**5-Oxohexanoic acid**

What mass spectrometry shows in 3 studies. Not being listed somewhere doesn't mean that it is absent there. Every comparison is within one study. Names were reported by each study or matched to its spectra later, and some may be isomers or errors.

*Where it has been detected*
* liver (Mus musculus) [1 study]
* cultured cells (Porphyromonas gingivalis) [1 study]
* cerebral cortex (Rattus norvegicus) [1 study]